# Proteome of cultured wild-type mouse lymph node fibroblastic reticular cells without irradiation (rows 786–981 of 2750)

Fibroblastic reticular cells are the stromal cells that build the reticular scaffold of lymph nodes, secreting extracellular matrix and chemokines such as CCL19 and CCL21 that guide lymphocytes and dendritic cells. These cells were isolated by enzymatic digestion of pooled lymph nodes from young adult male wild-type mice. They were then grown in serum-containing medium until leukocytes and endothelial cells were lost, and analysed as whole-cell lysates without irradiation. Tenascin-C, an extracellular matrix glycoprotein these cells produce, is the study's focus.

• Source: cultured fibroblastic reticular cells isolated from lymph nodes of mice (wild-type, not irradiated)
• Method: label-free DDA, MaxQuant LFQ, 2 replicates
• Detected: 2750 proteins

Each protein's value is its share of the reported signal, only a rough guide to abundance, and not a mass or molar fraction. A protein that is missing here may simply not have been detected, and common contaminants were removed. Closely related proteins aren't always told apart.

{"Rank": 786, "Gene": "Rbm3", "Accession": "O89086", "Abundance (ppm)": 150}
{"Rank": 787, "Gene": "Rpl35a", "Accession": "O55142", "Abundance (ppm)": 150}
{"Rank": 788, "Gene": "Pttg1ip", "Accession": "Q8R143", "Abundance (ppm)": 150}
{"Rank": 789, "Gene": "Psmb1", "Accession": "O09061", "Abundance (ppm)": 150}
{"Rank": 790, "Gene": "Tmem33", "Accession": "Q9CR67", "Abundance (ppm)": 150}
{"Rank": 791, "Gene": "Gspt1", "Accession": "Q8R050", "Abundance (ppm)": 150}
{"Rank": 792, "Gene": "Eif2s3x", "Accession": "Q9Z0N1", "Abundance (ppm)": 150}
{"Rank": 793, "Gene": "Psmd4", "Accession": "O35226", "Abundance (ppm)": 150}
{"Rank": 794, "Gene": "Mif", "Accession": "P34884", "Abundance (ppm)": 150}
{"Rank": 795, "Gene": "Stt3b", "Accession": "Q3TDQ1", "Abundance (ppm)": 150}
{"Rank": 796, "Gene": "Clptm1", "Accession": "Q8VBZ3", "Abundance (ppm)": 150}
{"Rank": 797, "Gene": "Tpt1", "Accession": "P63028", "Abundance (ppm)": 150}
{"Rank": 798, "Gene": "Ctsa", "Accession": "P16675", "Abundance (ppm)": 150}
{"Rank": 799, "Gene": "Dnm1l", "Accession": "Q8K1M6", "Abundance (ppm)": 150}
{"Rank": 800, "Gene": "Capza1", "Accession": "P47753", "Abundance (ppm)": 150}
{"Rank": 801, "Gene": "Ilvbl", "Accession": "Q8BU33", "Abundance (ppm)": 150}
{"Rank": 802, "Gene": "Rcn2", "Accession": "Q8BP92", "Abundance (ppm)": 150}
{"Rank": 803, "Gene": "Hacd3", "Accession": "Q8K2C9", "Abundance (ppm)": 150}
{"Rank": 804, "Gene": "Psmb6", "Accession": "Q60692", "Abundance (ppm)": 150}
{"Rank": 805, "Gene": "Pdlim7", "Accession": "Q3TJD7", "Abundance (ppm)": 140}
{"Rank": 806, "Gene": "Dnaja2", "Accession": "Q9QYJ0", "Abundance (ppm)": 140}
{"Rank": 807, "Gene": "Srprb", "Accession": "P47758", "Abundance (ppm)": 140}
{"Rank": 808, "Gene": "Fads2", "Accession": "Q9Z0R9", "Abundance (ppm)": 140}
{"Rank": 809, "Gene": "Tnpo1", "Accession": "Q8BFY9", "Abundance (ppm)": 140}
{"Rank": 810, "Gene": "Bzw1", "Accession": "Q9CQC6", "Abundance (ppm)": 140}
{"Rank": 811, "Gene": "Slc25a24", "Accession": "Q8BMD8", "Abundance (ppm)": 140}
{"Rank": 812, "Gene": "Rpl35", "Accession": "Q6ZWV7", "Abundance (ppm)": 140}
{"Rank": 813, "Gene": "Impdh2", "Accession": "P24547", "Abundance (ppm)": 140}
{"Rank": 814, "Gene": "Clic4", "Accession": "Q9QYB1", "Abundance (ppm)": 140}
{"Rank": 815, "Gene": "Akr1b8", "Accession": "P45377", "Abundance (ppm)": 140}
{"Rank": 816, "Gene": "Irgm1", "Accession": "Q60766", "Abundance (ppm)": 140}
{"Rank": 817, "Gene": "Atp6v1h", "Accession": "Q8BVE3", "Abundance (ppm)": 140}
{"Rank": 818, "Gene": "Nomo1", "Accession": "Q6GQT9", "Abundance (ppm)": 140}
{"Rank": 819, "Gene": "Hsd17b7", "Accession": "O88736", "Abundance (ppm)": 140}
{"Rank": 820, "Gene": "Dhrs1", "Accession": "Q99L04", "Abundance (ppm)": 140}
{"Rank": 821, "Gene": "Derl1", "Accession": "Q99J56", "Abundance (ppm)": 140}
{"Rank": 822, "Gene": "Anp32b", "Accession": "Q9EST5", "Abundance (ppm)": 140}
{"Rank": 823, "Gene": "Plin4", "Accession": "O88492", "Abundance (ppm)": 140}
{"Rank": 824, "Gene": "Rplp2", "Accession": "P99027", "Abundance (ppm)": 140}
{"Rank": 825, "Gene": "Acbd3", "Accession": "Q8BMP6", "Abundance (ppm)": 140}
{"Rank": 826, "Gene": "Pura", "Accession": "P42669", "Abundance (ppm)": 140}
{"Rank": 827, "Gene": "Gdi1", "Accession": "P50396", "Abundance (ppm)": 140}
{"Rank": 828, "Gene": "Txnrd1", "Accession": "Q9JMH6", "Abundance (ppm)": 140}
{"Rank": 829, "Gene": "Tmco1", "Accession": "Q921L3", "Abundance (ppm)": 140}
{"Rank": 830, "Gene": "Laptm4a", "Accession": "Q60961", "Abundance (ppm)": 140}
{"Rank": 831, "Gene": "Ppa1", "Accession": "Q9D819", "Abundance (ppm)": 140}
{"Rank": 832, "Gene": "Cnn3", "Accession": "Q9DAW9", "Abundance (ppm)": 140}
{"Rank": 833, "Gene": "Xpnpep1", "Accession": "Q6P1B1", "Abundance (ppm)": 140}
{"Rank": 834, "Gene": "Tmtc3", "Accession": "Q8BRH0", "Abundance (ppm)": 140}
{"Rank": 835, "Gene": "Eng", "Accession": "Q63961", "Abundance (ppm)": 140}
{"Rank": 836, "Gene": "Dglucy", "Accession": "Q8BH86", "Abundance (ppm)": 140}
{"Rank": 837, "Gene": "Ctsl", "Accession": "P06797", "Abundance (ppm)": 140}
{"Rank": 838, "Gene": "Ddx6", "Accession": "P54823", "Abundance (ppm)": 130}
{"Rank": 839, "Gene": "Cnn1", "Accession": "Q08091", "Abundance (ppm)": 130}
{"Rank": 840, "Gene": "Sf3b1", "Accession": "Q99NB9", "Abundance (ppm)": 130}
{"Rank": 841, "Gene": "Ano6", "Accession": "Q6P9J9", "Abundance (ppm)": 130}
{"Rank": 842, "Gene": "Rnpep", "Accession": "Q8VCT3", "Abundance (ppm)": 130}
{"Rank": 843, "Gene": "Aimp1", "Accession": "P31230", "Abundance (ppm)": 130}
{"Rank": 844, "Gene": "Ipo9", "Accession": "Q91YE6", "Abundance (ppm)": 130}
{"Rank": 845, "Gene": "Anxa11", "Accession": "P97384", "Abundance (ppm)": 130}
{"Rank": 846, "Gene": "Palld", "Accession": "Q9ET54", "Abundance (ppm)": 130}
{"Rank": 847, "Gene": "Ivd", "Accession": "Q9JHI5", "Abundance (ppm)": 130}
{"Rank": 848, "Gene": "Rrm1", "Accession": "P07742", "Abundance (ppm)": 130}
{"Rank": 849, "Gene": "Upf1", "Accession": "Q9EPU0", "Abundance (ppm)": 130}
{"Rank": 850, "Gene": "Arl8b", "Accession": "Q9CQW2", "Abundance (ppm)": 130}
{"Rank": 851, "Gene": "Napa", "Accession": "Q9DB05", "Abundance (ppm)": 130}
{"Rank": 852, "Gene": "Arl6ip5", "Accession": "Q8R5J9", "Abundance (ppm)": 130}
{"Rank": 853, "Gene": "Eif4g2", "Accession": "Q62448", "Abundance (ppm)": 130}
{"Rank": 854, "Gene": "Psmd5", "Accession": "Q8BJY1", "Abundance (ppm)": 130}
{"Rank": 855, "Gene": "Itm2c", "Accession": "Q91VK4", "Abundance (ppm)": 130}
{"Rank": 856, "Gene": "Parva", "Accession": "Q9EPC1", "Abundance (ppm)": 130}
{"Rank": 857, "Gene": "Gpx7", "Accession": "Q99LJ6", "Abundance (ppm)": 130}
{"Rank": 858, "Gene": "Elavl1", "Accession": "P70372", "Abundance (ppm)": 130}
{"Rank": 859, "Gene": "Acp2", "Accession": "P24638", "Abundance (ppm)": 130}
{"Rank": 860, "Gene": "Cope", "Accession": "O89079", "Abundance (ppm)": 130}
{"Rank": 861, "Gene": "Cacybp", "Accession": "Q9CXW3", "Abundance (ppm)": 130}
{"Rank": 862, "Gene": "Mthfd2", "Accession": "P18155", "Abundance (ppm)": 130}
{"Rank": 863, "Gene": "Tomm70", "Accession": "Q9CZW5", "Abundance (ppm)": 130}
{"Rank": 864, "Gene": "Srm", "Accession": "Q64674", "Abundance (ppm)": 130}
{"Rank": 865, "Gene": "Cstb", "Accession": "Q62426", "Abundance (ppm)": 130}
{"Rank": 866, "Gene": "Ndufa4", "Accession": "Q62425", "Abundance (ppm)": 130}
{"Rank": 867, "Gene": "Acat2", "Accession": "Q8CAY6", "Abundance (ppm)": 130}
{"Rank": 868, "Gene": "Rsl1d1", "Accession": "Q8BVY0", "Abundance (ppm)": 130}
{"Rank": 869, "Gene": "Mtdh", "Accession": "Q80WJ7", "Abundance (ppm)": 130}
{"Rank": 870, "Gene": "Nedd4l", "Accession": "Q8CFI0", "Abundance (ppm)": 130}
{"Rank": 871, "Gene": "Col5a1", "Accession": "O88207", "Abundance (ppm)": 130}
{"Rank": 872, "Gene": "Dnm2", "Accession": "P39054", "Abundance (ppm)": 130}
{"Rank": 873, "Gene": "Atp1b1", "Accession": "P14094", "Abundance (ppm)": 130}
{"Rank": 874, "Gene": "Rdx", "Accession": "P26043", "Abundance (ppm)": 130}
{"Rank": 875, "Gene": "Sf3a1", "Accession": "Q8K4Z5", "Abundance (ppm)": 130}
{"Rank": 876, "Gene": "Eif3g", "Accession": "Q9Z1D1", "Abundance (ppm)": 130}
{"Rank": 877, "Gene": "Kif5b", "Accession": "Q61768", "Abundance (ppm)": 130}
{"Rank": 878, "Gene": "Parp3", "Accession": "Q3ULW8", "Abundance (ppm)": 130}
{"Rank": 879, "Gene": "Mesd", "Accession": "Q9ERE7", "Abundance (ppm)": 130}
{"Rank": 880, "Gene": "Lamb1", "Accession": "P02469", "Abundance (ppm)": 120}
{"Rank": 881, "Gene": "Cpe", "Accession": "Q00493", "Abundance (ppm)": 120}
{"Rank": 882, "Gene": "Lrpap1", "Accession": "P55302", "Abundance (ppm)": 120}
{"Rank": 883, "Gene": "Txnl1", "Accession": "Q8CDN6", "Abundance (ppm)": 120}
{"Rank": 884, "Gene": "Tmem106b", "Accession": "Q80X71", "Abundance (ppm)": 120}
{"Rank": 885, "Gene": "Grpel1", "Accession": "Q99LP6", "Abundance (ppm)": 120}
{"Rank": 886, "Gene": "Pcbp2", "Accession": "Q61990", "Abundance (ppm)": 120}
{"Rank": 887, "Gene": "Cnpy2", "Accession": "Q9QXT0", "Abundance (ppm)": 120}
{"Rank": 888, "Gene": "Aldh9a1", "Accession": "Q9JLJ2", "Abundance (ppm)": 120}
{"Rank": 889, "Gene": "Mtch1", "Accession": "Q791T5", "Abundance (ppm)": 120}
{"Rank": 890, "Gene": "Aldh3a2", "Accession": "P47740", "Abundance (ppm)": 120}
{"Rank": 891, "Gene": "Tra2b", "Accession": "P62996", "Abundance (ppm)": 120}
{"Rank": 892, "Gene": "Fmr1", "Accession": "P35922", "Abundance (ppm)": 120}
{"Rank": 893, "Gene": "Me2", "Accession": "Q99KE1", "Abundance (ppm)": 120}
{"Rank": 894, "Gene": "Mrc2", "Accession": "Q64449", "Abundance (ppm)": 120}
{"Rank": 895, "Gene": "Snrpb/Snrpn", "Accession": "P27048", "Abundance (ppm)": 120}
{"Rank": 896, "Gene": "Atp2b1", "Accession": "G5E829", "Abundance (ppm)": 120}
{"Rank": 897, "Gene": "Emilin1", "Accession": "Q99K41", "Abundance (ppm)": 120}
{"Rank": 898, "Gene": "Pbxip1", "Accession": "Q3TVI8", "Abundance (ppm)": 120}
{"Rank": 899, "Gene": "Tmem119", "Accession": "Q8R138", "Abundance (ppm)": 120}
{"Rank": 900, "Gene": "Park7", "Accession": "Q99LX0", "Abundance (ppm)": 120}
{"Rank": 901, "Gene": "Rpl32", "Accession": "P62911", "Abundance (ppm)": 120}
{"Rank": 902, "Gene": "P3h4", "Accession": "Q8K2B0", "Abundance (ppm)": 120}
{"Rank": 903, "Gene": "Ola1", "Accession": "Q9CZ30", "Abundance (ppm)": 120}
{"Rank": 904, "Gene": "Mapre1", "Accession": "Q61166", "Abundance (ppm)": 120}
{"Rank": 905, "Gene": "Rbm14", "Accession": "Q8C2Q3", "Abundance (ppm)": 120}
{"Rank": 906, "Gene": "Ppp1ca", "Accession": "P62137", "Abundance (ppm)": 120}
{"Rank": 907, "Gene": "Nme1", "Accession": "P15532", "Abundance (ppm)": 120}
{"Rank": 908, "Gene": "Plin3", "Accession": "Q9DBG5", "Abundance (ppm)": 120}
{"Rank": 909, "Gene": "Snrpd1", "Accession": "P62315", "Abundance (ppm)": 120}
{"Rank": 910, "Gene": "Samhd1", "Accession": "Q60710", "Abundance (ppm)": 120}
{"Rank": 911, "Gene": "Tm9sf4", "Accession": "Q8BH24", "Abundance (ppm)": 120}
{"Rank": 912, "Gene": "Mtnd5", "Accession": "P03921", "Abundance (ppm)": 120}
{"Rank": 913, "Gene": "Arpc3", "Accession": "Q9JM76", "Abundance (ppm)": 120}
{"Rank": 914, "Gene": "Fam114a1", "Accession": "Q9D281", "Abundance (ppm)": 120}
{"Rank": 915, "Gene": "Erlin2", "Accession": "Q8BFZ9", "Abundance (ppm)": 120}
{"Rank": 916, "Gene": "Acad9", "Accession": "Q8JZN5", "Abundance (ppm)": 120}
{"Rank": 917, "Gene": "Mtap", "Accession": "Q9CQ65", "Abundance (ppm)": 120}
{"Rank": 918, "Gene": "Vapb", "Accession": "Q9QY76", "Abundance (ppm)": 120}
{"Rank": 919, "Gene": "Pdxdc1", "Accession": "Q99K01", "Abundance (ppm)": 120}
{"Rank": 920, "Gene": "C1qbp", "Accession": "O35658", "Abundance (ppm)": 120}
{"Rank": 921, "Gene": "Gpr107", "Accession": "Q8BUV8", "Abundance (ppm)": 120}
{"Rank": 922, "Gene": "Slc44a2", "Accession": "Q8BY89", "Abundance (ppm)": 120}
{"Rank": 923, "Gene": "Psmd8", "Accession": "Q9CX56", "Abundance (ppm)": 120}
{"Rank": 924, "Gene": "Serpine1", "Accession": "P22777", "Abundance (ppm)": 110}
{"Rank": 925, "Gene": "Gusb", "Accession": "P12265", "Abundance (ppm)": 110}
{"Rank": 926, "Gene": "Nup50", "Accession": "Q9JIH2", "Abundance (ppm)": 110}
{"Rank": 927, "Gene": "Psmd14", "Accession": "O35593", "Abundance (ppm)": 110}
{"Rank": 928, "Gene": "Tmed2", "Accession": "Q9R0Q3", "Abundance (ppm)": 110}
{"Rank": 929, "Gene": "Fdxr", "Accession": "Q61578", "Abundance (ppm)": 110}
{"Rank": 930, "Gene": "Slc39a7", "Accession": "Q31125", "Abundance (ppm)": 110}
{"Rank": 931, "Gene": "Clcn7", "Accession": "O70496", "Abundance (ppm)": 110}
{"Rank": 932, "Gene": "Nsf", "Accession": "P46460", "Abundance (ppm)": 110}
{"Rank": 933, "Gene": "Map1lc3b/Map1lc3a", "Accession": "Q9CQV6", "Abundance (ppm)": 110}
{"Rank": 934, "Gene": "Cycs", "Accession": "P62897", "Abundance (ppm)": 110}
{"Rank": 935, "Gene": "Capn1", "Accession": "O35350", "Abundance (ppm)": 110}
{"Rank": 936, "Gene": "Hmgb1", "Accession": "P63158", "Abundance (ppm)": 110}
{"Rank": 937, "Gene": "Gnai3", "Accession": "Q9DC51", "Abundance (ppm)": 110}
{"Rank": 938, "Gene": "Acsl4", "Accession": "Q9QUJ7", "Abundance (ppm)": 110}
{"Rank": 939, "Gene": "Comtd1", "Accession": "Q8BIG7", "Abundance (ppm)": 110}
{"Rank": 940, "Gene": "Hibadh", "Accession": "Q99L13", "Abundance (ppm)": 110}
{"Rank": 941, "Gene": "Sec61b", "Accession": "Q9CQS8", "Abundance (ppm)": 110}
{"Rank": 942, "Gene": "Soat1", "Accession": "Q61263", "Abundance (ppm)": 110}
{"Rank": 943, "Gene": "Ankh", "Accession": "Q9JHZ2", "Abundance (ppm)": 110}
{"Rank": 944, "Gene": "Atp6v1c1", "Accession": "Q9Z1G3", "Abundance (ppm)": 110}
{"Rank": 945, "Gene": "Ndufa8", "Accession": "Q9DCJ5", "Abundance (ppm)": 110}
{"Rank": 946, "Gene": "Fhl2", "Accession": "O70433", "Abundance (ppm)": 110}
{"Rank": 947, "Gene": "Kpna3", "Accession": "O35344", "Abundance (ppm)": 110}
{"Rank": 948, "Gene": "Atxn10", "Accession": "P28658", "Abundance (ppm)": 110}
{"Rank": 949, "Gene": "Inf2", "Accession": "Q0GNC1", "Abundance (ppm)": 110}
{"Rank": 950, "Gene": "Glipr2", "Accession": "Q9CYL5", "Abundance (ppm)": 110}
{"Rank": 951, "Gene": "Ifitm3", "Accession": "Q9CQW9", "Abundance (ppm)": 110}
{"Rank": 952, "Gene": "Pigs", "Accession": "Q6PD26", "Abundance (ppm)": 110}
{"Rank": 953, "Gene": "Srsf3", "Accession": "P84104", "Abundance (ppm)": 110}
{"Rank": 954, "Gene": "Dgat1", "Accession": "Q9Z2A7", "Abundance (ppm)": 110}
{"Rank": 955, "Gene": "Eif3m", "Accession": "Q99JX4", "Abundance (ppm)": 110}
{"Rank": 956, "Gene": "Emd", "Accession": "O08579", "Abundance (ppm)": 110}
{"Rank": 957, "Gene": "Hspb1", "Accession": "P14602", "Abundance (ppm)": 110}
{"Rank": 958, "Gene": "Prkar1a", "Accession": "Q9DBC7", "Abundance (ppm)": 110}
{"Rank": 959, "Gene": "Raly", "Accession": "Q64012", "Abundance (ppm)": 110}
{"Rank": 960, "Gene": "Calm3/Calm2/Calm1/…", "Accession": "P0DP28", "Abundance (ppm)": 110}
{"Rank": 961, "Gene": "H1-2", "Accession": "P15864", "Abundance (ppm)": 110}
{"Rank": 962, "Gene": "Itgb5", "Accession": "O70309", "Abundance (ppm)": 110}
{"Rank": 963, "Gene": "Ptges3", "Accession": "Q9R0Q7", "Abundance (ppm)": 110}
{"Rank": 964, "Gene": "Cds2", "Accession": "Q99L43", "Abundance (ppm)": 110}
{"Rank": 965, "Gene": "Strap", "Accession": "Q9Z1Z2", "Abundance (ppm)": 110}
{"Rank": 966, "Gene": "Atp5me", "Accession": "Q06185", "Abundance (ppm)": 110}
{"Rank": 967, "Gene": "Actr1a", "Accession": "P61164", "Abundance (ppm)": 110}
{"Rank": 968, "Gene": "Pafah1b1", "Accession": "P63005", "Abundance (ppm)": 110}
{"Rank": 969, "Gene": "Galnt2", "Accession": "Q6PB93", "Abundance (ppm)": 110}
{"Rank": 970, "Gene": "Acsf2", "Accession": "Q8VCW8", "Abundance (ppm)": 110}
{"Rank": 971, "Gene": "Cd9", "Accession": "P40240", "Abundance (ppm)": 110}
{"Rank": 972, "Gene": "Rpl34", "Accession": "Q9D1R9", "Abundance (ppm)": 110}
{"Rank": 973, "Gene": "Tspan6", "Accession": "O70401", "Abundance (ppm)": 110}
{"Rank": 974, "Gene": "Abcf1", "Accession": "Q6P542", "Abundance (ppm)": 110}
{"Rank": 975, "Gene": "Tmod3", "Accession": "Q9JHJ0", "Abundance (ppm)": 110}
{"Rank": 976, "Gene": "Snx2", "Accession": "Q9CWK8", "Abundance (ppm)": 110}
{"Rank": 977, "Gene": "Dpm1", "Accession": "O70152", "Abundance (ppm)": 110}
{"Rank": 978, "Gene": "Rai14", "Accession": "Q9EP71", "Abundance (ppm)": 110}
{"Rank": 979, "Gene": "Nucb1", "Accession": "Q02819", "Abundance (ppm)": 110}
{"Rank": 980, "Gene": "Psmb4", "Accession": "P99026", "Abundance (ppm)": 110}
{"Rank": 981, "Gene": "Hk2", "Accession": "O08528", "Abundance (ppm)": 110}